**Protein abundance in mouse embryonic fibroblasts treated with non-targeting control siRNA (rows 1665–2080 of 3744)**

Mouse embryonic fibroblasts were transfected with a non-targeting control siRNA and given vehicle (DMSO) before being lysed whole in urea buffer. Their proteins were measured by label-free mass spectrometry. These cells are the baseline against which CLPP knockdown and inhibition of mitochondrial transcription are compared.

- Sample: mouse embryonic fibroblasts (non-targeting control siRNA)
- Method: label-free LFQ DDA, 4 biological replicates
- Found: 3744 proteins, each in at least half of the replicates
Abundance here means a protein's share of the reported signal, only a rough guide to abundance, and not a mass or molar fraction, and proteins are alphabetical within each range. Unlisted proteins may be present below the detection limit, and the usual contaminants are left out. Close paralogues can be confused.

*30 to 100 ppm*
Angio-associated migratory cell protein (Aamp); Putative protein-lysine deacylase ABHD14B (Abhd14b); Complex I assembly factor ACAD9, mitochondrial (Acad9); Medium-chain specific acyl-CoA dehydrogenase, mitochondrial (Acadm); Cytoplasmic aconitate hydratase (Aco1); Fatty acid CoA ligase Acsl3 (Acsl3); Long-chain-fatty-acid--CoA ligase 4 (Acsl4); Activity-dependent neuroprotector homeobox protein (Adnp); Afadin (Afdn); Arf-GAP domain and FG repeat-containing protein 1 (Agfg1); Adenylate kinase isoenzyme 1 (Ak1); GTP:AMP phosphotransferase AK3, mitochondrial (Ak3); Delta-aminolevulinic acid dehydratase (Alad); Aldehyde dehydrogenase family 16 member A1 (Aldh16a1); Mitochondrial 10-formyltetrahydrofolate dehydrogenase (Aldh1l2); Alpha-aminoadipic semialdehyde dehydrogenase (Aldh7a1); Rabankyrin-5 (Ankfy1).
Serine/threonine-protein phosphatase 6 regulatory ankyrin repeat subunit C (Ankrd52); Anoctamin-6 (Ano6); AP-1 complex subunit gamma-1 (Ap1g1); AP-1 complex subunit mu-1 (Ap1m1); AP-3 complex subunit delta-1 (Ap3d1); Methylthioribulose-1-phosphate dehydratase (Apip); ADP-ribosylation factor GTPase-activating protein 1 (Arfgap1); Brefeldin A-inhibited guanine nucleotide-exchange protein 2 (Arfgef2); E3 ubiquitin-protein ligase ARIH1 (Arih1); ADP-ribosylation factor-like protein 1 (Arl1); ADP-ribosylation factor-like protein 2 (Arl2); ADP-ribosylation factor-like protein 8B (Arl8b); Actin-related protein 2/3 complex subunit 5-like protein (Arpc5l); Acid ceramidase (Asah1); Argininosuccinate lyase (Asl); Outer mitochondrial transmembrane helix translocase (Atad1); ATPase family AAA domain-containing protein 2 (Atad2).
Sodium/potassium-transporting ATPase subunit beta-1 (Atp1b1); Plasma membrane calcium-transporting ATPase 1 (Atp2b1); Renin receptor (Atp6ap2); V-type proton ATPase subunit E 1 (Atp6v1e1); Transcriptional regulator ATRX (Atrx); Ataxin-7-like protein 3B (Atxn7l3b); BAG family molecular chaperone regulator 3 (Bag3); BAR/IMD domain-containing adapter protein 2 (Baiap2); Bcl-2 homologous antagonist/killer (Bak1); BRCA2 and CDKN1A-interacting protein (Bccip); BolA-like protein 1 (Bola1); BRI3-binding protein (Bri3bp); Calcium/calmodulin-dependent protein kinase type II subunit delta (Camk2d); Caspase-8 (Casp8); Core-binding factor subunit beta (Cbfb); Cell cycle and apoptosis regulator protein 2 (Ccar2); Girdin (Ccdc88a).
Leukocyte surface antigen CD47 (Cd47); Translation initiation factor eIF2 assembly protein (Cdc123); Ubiquitin-conjugating enzyme E2 R1 (Cdc34); Cyclin-dependent kinase 2 (Cdk2); Chromatin assembly factor 1 subunit A (Chaf1a); Charged multivesicular body protein 2a (Chmp2a); Calcineurin B homologous protein 1 (Chp1); Probable cytosolic iron-sulfur protein assembly protein CIAO1 (Ciao1); Cytosolic iron-sulfur assembly component 2B (Ciao2b); Creatine kinase B-type (Ckb); Cyclin-dependent kinases regulatory subunit 2 (Cks2); Calponin-1 (Cnn1); CCR4-NOT transcription complex subunit 1 (Cnot1); CCR4-NOT transcription complex subunit 9 (Cnot9); Protein canopy homolog 4 (Cnpy4); Cytochrome c oxidase assembly factor 7 (Coa7); Collagen alpha-1(IV) chain (Col4a1).
COMM domain-containing protein 10 (Commd10); COMM domain-containing protein 3 (Commd3); Catechol O-methyltransferase (Comt); Copine-3 (Cpne3); Cleavage and polyadenylation specificity factor subunit 3 (Cpsf3); Adapter molecule crk (Crk); Casein kinase II subunit alpha' (Csnk2a2); Cysteine and glycine-rich protein 2 (Csrp2); Catenin beta-1 (Ctnnb1); Cullin-2 (Cul2); Protein CutA (Cuta); Spliceosome-associated protein CWC27 homolog (Cwc27); CXXC motif containing zinc binding protein (Czib); Small ribosomal subunit protein mS29 (Dap3); Probable ATP-dependent RNA helicase DDX27 (Ddx27); Probable ATP-dependent RNA helicase DDX56 (Ddx56); Disks large homolog 5 (Dlg5).
DnaJ homolog subfamily C member 2 (Dnajc2); Dynamin-1-like protein (Dnm1l); Deoxynucleotidyltransferase terminal-interacting protein 2 (Dnttip2); Dedicator of cytokinesis protein 7 (Dock7); Zinc finger protein ubi-d4 (Dpf2); Dolichol-phosphate mannosyltransferase subunit 3 (Dpm3); Thymidylate kinase (Dtymk); Cytoplasmic dynein 1 light intermediate chain 2 (Dync1li2); Protein ecdysoneless homolog (Ecd); Enoyl-CoA delta isomerase 2 (Eci2); Extracellular matrix protein 1 (Ecm1); EH domain-containing protein 4 (Ehd4); Interferon-induced, double-stranded RNA-activated protein kinase (Eif2ak2); Translation initiation factor eIF2B subunit beta (Eif2b2); Eukaryotic initiation factor 4A-II (Eif4a2); Elongator complex protein 4 (Elp4); ER membrane protein complex subunit 1 (Emc1).
ER membrane protein complex subunit 4 (Emc4); Ephrin type-A receptor 2 (Epha2); Persulfide dioxygenase ETHE1, mitochondrial (Ethe1); Exosome complex component RRP43 (Exosc8); Protein FAM107B (Fam107b); Protein FAM162A (Fam162a); Protein FAM50A (Fam50a); Protein FAM98A (Fam98a); Protein FAM98B (Fam98b); Fatty acyl-CoA reductase 1 (Far1); Filamin A-interacting protein 1-like (Filip1l); Peptidyl-prolyl cis-trans isomerase FKBP9 (Fkbp9); Follistatin-related protein 1 (Fstl1); GTPase-activating protein and VPS9 domain-containing protein 1 (Gapvd1); Elongation factor G, mitochondrial (Gfm1); ADP-ribosylation factor-binding protein GGA1 (Gga1); GDP-mannose 4,6 dehydratase (Gmds).
Guanine nucleotide-binding protein-like 1 (Gnl1); Golgin subfamily A member 5 (Golga5); Glycerol-3-phosphate dehydrogenase, mitochondrial (Gpd2); Glyoxylate reductase/hydroxypyruvate reductase (Grhpr); G-rich sequence factor 1 (Grsf1); Glycogen synthase kinase-3 beta (Gsk3b); Transcription initiation factor IIB (Gtf2b); General transcription factor IIF subunit 1 (Gtf2f1); General transcription factor II-I (Gtf2i); H-2 class I histocompatibility antigen, K-B alpha chain (H2-K1/H2-D1); Beta-hexosaminidase subunit alpha (Hexa); Huntingtin-interacting protein 1 (Hip1); Hexokinase-2 (Hk2); Hyaluronan mediated motility receptor (Hmmr); Heme oxygenase 1 (Hmox1); Heat shock factor-binding protein 1 (Hsbp1); Heat shock 70 kDa protein 14 (Hspa14).
Heat shock 70 kDa protein 1A (Hspa1a/Hspa1b); Heat shock 70 kDa protein 4L (Hspa4l); Basement membrane-specific heparan sulfate proteoglycan core protein (Hspg2); Interferon-activable protein 211 (Ifi211/Ifi205a); Immunoglobulin-binding protein 1 (Igbp1); Integrin-linked kinase-associated serine/threonine phosphatase 2C (Ilkap); Inosine-5'-monophosphate dehydrogenase 1 (Impdh1); Integrator complex subunit 5 (Ints5); Integrator complex subunit 9 (Ints9); Integrin alpha-3 (Itga3); Integrin alpha-5 (Itga5); Integrin alpha-V (Itgav); Inositol 1,4,5-trisphosphate-gated calcium channel ITPR3 (Itpr3); BTB/POZ domain-containing protein KCTD5 (Kctd5); KIF-binding protein (Kifbp); Kinesin-like protein KIFC1 (Kifc1); Kinesin light chain 1 (Klc1).
Kelch domain-containing protein 4 (Klhdc4); Importin subunit alpha-5 (Kpna1); EKC/KEOPS complex subunit Lage3 (Lage3); Ragulator complex protein LAMTOR1 (Lamtor1); Ragulator complex protein LAMTOR2 (Lamtor2); Cytosol aminopeptidase (Lap3); Inner nuclear membrane protein Man1 (Lemd3); Mitochondrial proton/calcium exchanger protein (Letm1); LIM domain-containing protein 2 (Limd2); Lamin-B2 (Lmnb2); Lipoma-preferred partner homolog (Lpp); Alpha-2-macroglobulin receptor-associated protein (Lrpap1); Leucine-rich repeat-containing protein 40 (Lrrc40); Leucine-rich repeat-containing protein 47 (Lrrc47); Protein LSM14 homolog A (Lsm14a); Leucine zipper protein 1 (Luzp1); Core histone macro-H2A.2 (Macroh2a2).
Protein MAK16 homolog (Mak16); Amine oxidase [flavin-containing] A (Maoa); Microtubule-associated protein 1S (Map1s); Dual specificity mitogen-activated protein kinase kinase 3 (Map2k3); Microtubule-associated protein RP/EB family member 2 (Mapre2); Methionine adenosyltransferase 2 subunit beta (Mat2b); Mini-chromosome maintenance complex-binding protein (Mcmbp); Mediator of DNA damage checkpoint protein 1 (Mdc1); NAD-dependent malic enzyme, mitochondrial (Me2); Protein MEMO1 (Memo1); Methionine aminopeptidase 1 (Metap1); RNA N(6)-adenosine-methyltransferase METTL16 (Mettl16); Protein MIX23 (Mix23); Malectin (Mlec); Mannosyl-oligosaccharide glucosidase (Mogs); 55 kDa erythrocyte membrane protein (Mpp1); 3-mercaptopyruvate sulfurtransferase (Mpst).
C-type mannose receptor 2 (Mrc2); Large ribosomal subunit protein bL28m (Mrpl28); Large ribosomal subunit protein uL4m (Mrpl4); Small ribosomal subunit protein mS22 (Mrps22); Small ribosomal subunit protein mS23 (Mrps23); DNA mismatch repair protein Msh2 (Msh2); Methionine-R-sulfoxide reductase B3, mitochondrial (Msrb3); Protein misato homolog 1 (Msto1); Metaxin-1 (Mtx1); Mevalonate kinase (Mvk); N-alpha-acetyltransferase 25, NatB auxiliary subunit (Naa25); NEDD8-activating enzyme E1 regulatory subunit (Nae1); Nck-associated protein 1 (Nckap1); BOS complex subunit NCLN (Ncln); Nucleoporin NDC1 (Ndc1); Protein NDRG3 (Ndrg3); NADH dehydrogenase [ubiquinone] 1 alpha subcomplex subunit 13 (Ndufa13).
NADH dehydrogenase [ubiquinone] 1 alpha subcomplex assembly factor 2 (Ndufaf2); NADH dehydrogenase [ubiquinone] 1 beta subcomplex subunit 1 (Ndufb1); NADH dehydrogenase [ubiquinone] 1 beta subcomplex subunit 10 (Ndufb10); NADH dehydrogenase [ubiquinone] iron-sulfur protein 2, mitochondrial (Ndufs2); NADH dehydrogenase [ubiquinone] iron-sulfur protein 3, mitochondrial (Ndufs3); NADH dehydrogenase [ubiquinone] iron-sulfur protein 6, mitochondrial (Ndufs6); NADH dehydrogenase [ubiquinone] flavoprotein 2, mitochondrial (Ndufv2); Negative elongation factor A (Nelfa); Nuclear factor 1 C-type (Nfic); Nuclear factor NF-kappa-B p100 subunit (Nfkb2); 60S ribosome subunit biogenesis protein NIP7 homolog (Nip7); Nucleolar protein 6 (Nol6); BOS complex subunit NOMO1 (Nomo1); Nucleolar protein 14 (Nop14); Death domain-containing membrane protein NRADD (Nradd); Nuclear receptor-binding protein (Nrbp1); Ribosome biogenesis protein NSA2 homolog (Nsa2).
7-methylguanosine phosphate-specific 5'-nucleotidase (Nt5c3b); N-terminal Xaa-Pro-Lys N-methyltransferase 1 (Ntmt1); NudC domain-containing protein 1 (Nudcd1); NudC domain-containing protein 3 (Nudcd3); ADP-ribose pyrophosphatase, mitochondrial (Nudt9); FMR1-interacting protein NUFIP2 (Nufip2); Nuclear pore complex protein Nup107 (Nup107); Nuclear pore complex protein Nup160 (Nup160); Nucleoporin NUP188 (Nup188); Nuclear pore complex protein Nup54 (Nup54); Nuclear RNA export factor 1 (Nxf1); Serine/threonine-protein kinase OSR1 (Oxsr1); Pre-mRNA cleavage complex 2 protein Pcf11 (Pcf11); Ethanolamine-phosphate cytidylyltransferase (Pcyt2); Retinal rod rhodopsin-sensitive cGMP 3',5'-cyclic phosphodiesterase subunit delta (Pde6d); Sister chromatid cohesion protein PDS5 homolog B (Pds5b); Pyridoxal kinase (Pdxk).
Peflin (Pef1); Proline-, glutamic acid- and leucine-rich protein 1 (Pelp1); ATP-dependent 6-phosphofructokinase, muscle type (Pfkm); ATP-dependent 6-phosphofructokinase, platelet type (Pfkp); Profilin-2 (Pfn2); Serine/threonine-protein phosphatase PGAM5, mitochondrial (Pgam5); PHD finger protein 6 (Phf6); 5'-3' exonuclease PLD3 (Pld3); Plasminogen receptor (KT) (Plgrkt); Pleiotropic regulator 1 (Plrg1); DNA polymerase alpha catalytic subunit (Pola1); DNA-directed RNA polymerases I and III subunit RPAC1 (Polr1c); DNA-directed RNA polymerases I and III subunit RPAC2 (Polr1d); DNA-directed RNA polymerase I subunit RPA34 (Polr1g); DNA-directed RNA polymerase II subunit RPB1 (Polr2a); DNA-directed RNA polymerase II subunit RPB2 (Polr2b); DNA-directed RNA polymerase II subunit RPB4 (Polr2d).
DNA-directed RNA polymerases I, II, and III subunit RPABC1 (Polr2e); DNA-directed RNA polymerase II subunit RPB7 (Polr2g); Amidophosphoribosyltransferase (Ppat); Liprin-beta-1 (Ppfibp1); Protein phosphatase 1G (Ppm1g); Protein phosphatase 1 regulatory subunit 12A (Ppp1r12a); Protein phosphatase 3 catalytic subunit alpha (Ppp3ca); Serine/threonine-protein phosphatase 4 catalytic subunit (Ppp4c); Serine/threonine-protein phosphatase 4 regulatory subunit 1 (Ppp4r1); Serine/threonine-protein phosphatase 4 regulatory subunit 2 (Ppp4r2); Serine/threonine-protein phosphatase 4 regulatory subunit 3A (Ppp4r3a); Serine/threonine-protein phosphatase 5 (Ppp5c); Serine/threonine-protein phosphatase 6 catalytic subunit (Ppp6c); Serine/threonine-protein phosphatase 6 regulatory subunit 3 (Ppp6r3); Polyglutamine-binding protein 1 (Pqbp1); PRA1 family protein 2 (Praf2); DNA primase small subunit (Prim1).
DNA primase large subunit (Prim2); 5'-AMP-activated protein kinase catalytic subunit alpha-1 (Prkaa1); cAMP-dependent protein kinase type II-alpha regulatory subunit (Prkar2a); Prolyl-tRNA synthetase associated domain-containing protein 1 (Prorsd1); U4/U6 small nuclear ribonucleoprotein Prp3 (Prpf3); Pre-mRNA-splicing factor 38B (Prpf38b); U4/U6 small nuclear ribonucleoprotein Prp4 (Prpf4); Protein PRRC1 (Prrc1); Protein PRRC2A (Prrc2a); Proteasome inhibitor PI31 subunit (Psmf1); Proteasome assembly chaperone 1 (Psmg1); Proteasome assembly chaperone 3 (Psmg3); Small ribosomal subunit protein mS39 (Ptcd3); Pumilio homolog 3 (Pum3); Pseudouridylate synthase 7 homolog (Pus7); Periodic tryptophan protein 1 homolog (Pwp1); Periodic tryptophan protein 2 homolog (Pwp2).
Ras-related protein Rab-5B (Rab5b); Ras-related protein Rab-8A (Rab8a); Ras-related protein Rab-8B (Rab8b); Double-strand-break repair protein rad21 homolog (Rad21); Ankycorbin (Rai14); Ras-related protein Ral-B (Ralb); RNA-binding protein 10 (Rbm10); RNA-binding protein 15 (Rbm15); Splicing factor 45 (Rbm17); RNA-binding protein 26 (Rbm26); RNA-binding protein 28 (Rbm28); Retinol-binding protein 1 (Rbp1); RNA-binding protein with multiple splicing 2 (Rbpms2); Retinol dehydrogenase 11 (Rdh11); Receptor expression-enhancing protein 5 (Reep5); Transcription factor p65 (Rela); Protein RER1 (Rer1).
Oligoribonuclease, mitochondrial (Rexo2); GTP-binding protein Rheb (Rheb); Rho-related GTP-binding protein RhoG (Rhog); Mitochondrial Rho GTPase 1 (Rhot1); E3 ubiquitin-protein ligase RNF213 (Rnf213); Ribulose-phosphate 3-epimerase (Rpe); Large ribosomal subunit protein uL30-like 1 (Rpl7l1); Ribosomal protein S6 kinase beta-1 (Rps6kb1); Ribosomal RNA processing protein 1 homolog A (Rrp1); RRP12-like protein (Rrp12); Phosphatidylinositol-3-phosphatase SAC1 (Sacm1l); Histone deacetylase complex subunit SAP18 (Sap18); Ribosome maturation protein SBDS (Sbds); SR-related CTD-associated factor 11 (Scaf11); Short coiled-coil protein (Scoc); N-terminal kinase-like protein (Scyl1); Stromal cell-derived factor 2-like protein 1 (Sdf2l1).
Succinate dehydrogenase [ubiquinone] iron-sulfur subunit, mitochondrial (Sdhb); Protein transport protein Sec23A (Sec23a); SEC24 homolog B, COPII coat complex component (Sec24b); SEC24 homolog C, COPII coat complex component (Sec24c); Selenide, water dikinase 1 (Sephs1); Septin-8 (Septin8); SH3 domain-containing kinase-binding protein 1 (Sh3kbp1); SH3 and PX domain-containing protein 2B (Sh3pxd2b); Neutral amino acid transporter A (Slc1a4); Mitochondrial 2-oxoglutarate/malate carrier protein (Slc25a11); Electrogenic aspartate/glutamate antiporter SLC25A12, mitochondrial (Slc25a12); Sodium-coupled neutral amino acid symporter 2 (Slc38a2); Sodium-coupled neutral amino acid transporter 4 (Slc38a4); Survival motor neuron protein (Smn1); Synaptosomal-associated protein 47 (Snap47); Sorting nexin-27 (Snx27); Sorting nexin-4 (Snx4).
Transcription factor Sp1 (Sp1); Sperm-associated antigen 7 (Spag7); Spartin (Spart); Signal peptidase complex subunit 2 (Spcs2); Signal peptidase complex subunit 3 (Spcs3); Sperm antigen with calponin homology and coiled-coil domains 1 (Specc1); Signal recognition particle 19 kDa protein (Srp19); Signal recognition particle subunit SRP54 (Srp54); SRSF protein kinase 1 (Srpk1); Signal recognition particle receptor subunit alpha (Srpra); SRR1-like protein (Srrd); Serine/arginine-rich splicing factor 4 (Srsf4); RNA polymerase II subunit A C-terminal domain phosphatase SSU72 (Ssu72); Signal transducing adapter molecule 2 (Stam2); Striatin (Strn); Succinate--CoA ligase [GDP-forming] subunit beta, mitochondrial (Suclg2); Polycomb protein Suz12 (Suz12).
Nesprin-2 (Syne2); Synaptophysin-like protein 1 (Sypl1); Phosphatidate cytidylyltransferase, mitochondrial (Tamm41); Tax1-binding protein 3 (Tax1bp3); Tubulin-specific chaperone D (Tbcd); F-box-like/WD repeat-containing protein TBL1X (Tbl1x); Transcription factor A, mitochondrial (Tfam); THO complex subunit 3 (Thoc3); THO complex subunit 5 homolog (Thoc5); THO complex subunit 7 homolog (Thoc7); Mitochondrial import inner membrane translocase subunit Tim17-A (Timm17a); Mitochondrial import inner membrane translocase subunit Tim9 (Timm9); TIP41-like protein (Tiprl); Tight junction protein 1 (Tjp1); Tight junction protein 2 (Tjp2); Transmembrane 9 superfamily member 2 (Tm9sf2); Transmembrane protein 214 (Tmem214).
Transmembrane protein 263 (Tmem263); Transmembrane protein 33 (Tmem33); Transmembrane protein 59 (Tmem59); Protein O-mannosyl-transferase TMTC3 (Tmtc3); 182 kDa tankyrase-1-binding protein (Tnks1bp1); Mitochondrial import receptor subunit TOM34 (Tomm34); Mitochondrial import receptor subunit TOM6 homolog (Tomm6); DNA topoisomerase 2-beta (Top2b); Tripeptidyl-peptidase 1 (Tpp1); Transformer-2 protein homolog alpha (Tra2a); Transformer-2 protein homolog beta (Tra2b); Tumor susceptibility gene 101 protein (Tsg101); Pre-rRNA-processing protein TSR1 homolog (Tsr1); Tubulin alpha-4A chain (Tuba4a); Tubulin beta-3 chain (Tubb3); Thymidylate synthase (Tyms); Ubiquitin-like modifier-activating enzyme 6 (Uba6).
Ubiquitin-conjugating enzyme E2 Z (Ube2z); E3 ubiquitin-protein ligase UBR4 (Ubr4); Ubiquitin carboxyl-terminal hydrolase 10 (Usp10); Ubiquitin carboxyl-terminal hydrolase 39 (Usp39); Ubiquitin carboxyl-terminal hydrolase 48 (Usp48); Ubiquitin carboxyl-terminal hydrolase 7 (Usp7); U3 small nucleolar RNA-associated protein 18 homolog (Utp18); U3 small nucleolar RNA-associated protein 4 homolog (Utp4); Vasodilator-stimulated phosphoprotein (Vasp); Vacuolar protein-sorting-associated protein 25 (Vps25); WASH complex subunit 2 (Washc2); WW domain-binding protein 11 (Wbp11); WD repeat domain 36 (Wdr36); tRNA (guanine-N(7)-)-methyltransferase non-catalytic subunit WDR4 (Wdr4); WD repeat-containing protein 46 (Wdr46); tRNA (34-2'-O)-methyltransferase regulator WDR6 (Wdr6); Exportin-4 (Xpo4).
Synaptobrevin homolog YKT6 (Ykt6); YTH domain-containing family protein 2 (Ythdf2); Zinc finger CCCH-type antiviral protein 1 (Zc3hav1); Zinc finger RNA-binding protein (Zfr); DBIRD complex subunit ZNF326 (Znf326); Zinc finger protein ZPR1 (Zpr1); Zinc finger Ran-binding domain-containing protein 2 (Zranb2); Outer kinetochore KNL1 complex subunit ZWINT (Zwint).